## WDR25 WD repeat-containing protein 25, Homo sapiens

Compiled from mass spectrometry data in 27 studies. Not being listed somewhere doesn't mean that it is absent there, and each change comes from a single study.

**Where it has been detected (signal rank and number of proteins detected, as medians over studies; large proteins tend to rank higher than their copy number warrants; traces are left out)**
- skeletal muscle — rank 2800 of 5100 (1 study)
- CD4+ T cells — rank 4900 of 7700 (1 study)
- HEK293 Flp-In cells — rank 5600 of 8400 (1 study)
- Flp-In T-REx 293 cells — rank 5700 of 8300 (1 study)
- induced pluripotent stem cells — rank 6300 of 9600 (1 study)
- embryoid bodies — rank 6300 of 9500 (1 study)
- D283 Med cells — rank 6300 of 9600 (1 study)
- embryonic stem cells — rank 6200 of 9000 (1 study)
- iPSC-derived cardiomyocytes — rank 6800 of 11000 (1 study)

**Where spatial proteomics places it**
- nucleus — NCI-H1568 cells, NCI-H1975 cells, NCI-H2009 cells, NCI-H727 cells
- high-density nucleosol, including ribosome — HCC827 cells, NCI-H322 cells, U251 cells

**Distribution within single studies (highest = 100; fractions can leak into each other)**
- PEER cells 100, TANOUE cells 90, BE-13 cells 86, DND-41 cells 83, down to NALL-1 cells 40

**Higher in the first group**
- laser-microdissected epithelial cells from human fallopian tube lesions and high-grade serous carcinoma | invasive carcinoma vs FOXJ1-negative epithelium | 1.5x (n=6)
- human fibroblast cells | Sendai virus (8 h) vs uninfected | 1.3x (n=2)
- proliferative early-passage human IMR90 lung fibroblasts | hydrogen peroxide (2 h, lysed 24 h later) vs untreated | 1.6x (n=3)
- human iPSC-derived cells carrying doxycycline-inducible NGN2, cultured feeder-free | day 7 of neuronal induction vs undifferentiated iPSCs | 1.8x (n=3)
- human Ff-I01 iPSCs differentiated into hepatocyte-like cells in 2D culture | day 4 of differentiation vs day 0 iPSCs | 2.1x (n=2)
- human JMSU1 bladder cancer cells | erdafitinib-resistant vs parental | 1.6x (n=3)
- human NCI-H1944 lung adenocarcinoma cells | IFN-γ (24 h) vs no IFN-γ, both with negative control siRNA | 2x (n=3)
- human NCI-H1944 lung adenocarcinoma cells | IFN-γ (48 h) vs no IFN-γ, both with negative control siRNA | 1.6x (n=3)
- human NCI-H1944 lung adenocarcinoma cells | IFN-γ (24 h) vs no IFN-γ, both with PTP4A1 siRNA | 2.3x (n=3)
- human NCI-H1944 lung adenocarcinoma cells | IFN-γ (48 h) vs no IFN-γ, both with PTP4A1 siRNA | 1.9x (n=3)
- pancreatic cells differentiated in vitro from human embryonic stem cell line HUES8 | day 59 duct-like organoids vs day 13 pancreatic progenitors | 1.4x (n=3)
- in vitro differentiated human SGBS adipocytes | rosiglitazone vs DMSO (8 days) | 1.8x (n=3)
- in vitro differentiated human SGBS adipocytes | 10 µM TBBPA vs DMSO (8 days) | 2.4x (n=4)
- in vitro differentiated human SGBS adipocytes | 10 µM TCBPA vs DMSO (8 days) | 1.6x (n=4)
- human SNU-C5 colorectal cancer cells | IFNγ priming vs no priming, both infected with EPEC-0 for 2 h | 2.9x (n=2)

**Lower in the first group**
- primary B cells isolated from human peripheral blood and cultured | EBV infection (4 days) vs uninfected | 1.8x (n=3)
- embryoid bodies differentiated from human HS980 embryonic stem cells vs human HS980 embryonic stem cells | embryoid body differentiation vs undifferentiated stem cells | 1.4x (n=3)
- human HEK293T cells | MG132 vs DMSO in complete medium | 2.1x (n=4)
- H9 human embryonic stem cells differentiating into induced neurons by NGN2 induction | day 4 vs day 0 of neuronal differentiation | 1.4x (n=2)
- H9 human embryonic stem cells differentiating into induced neurons by NGN2 induction | day 6 vs day 0 of neuronal differentiation | 1.5x (n=2)
- H9 human embryonic stem cells differentiating into induced neurons by NGN2 induction | day 8 vs day 0 of neuronal differentiation | 1.5x (n=2)
- H9 human embryonic stem cells differentiating into induced neurons by NGN2 induction | day 10 vs day 0 of neuronal differentiation | 1.4x (n=2)
- human LNCaP cells | compound T (48 h) vs DMSO | 1.6x (n=3)
- human PSN1 pancreatic cancer cells | JNJ-64619178 plus indisulam (96 h) vs DMSO | 1.6x (n=8)

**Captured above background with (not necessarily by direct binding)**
- streptavidin pull-downs of biotinylated proteins from human HEK293T cells expressing BioID-Myc constructs | BioID-Myc-EYA4 pull-down vs BioID-Myc alone | 8.6x (n=4)

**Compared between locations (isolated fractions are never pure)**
- human neural stem cells | nucleus vs whole cell input | 1.6x higher (n=4)

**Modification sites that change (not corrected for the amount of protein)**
- K340 acetylation (Q64LD2): human JJN3 multiple myeloma cells | KANSL2 knockout vs wild type | 2.1x lower (n=4)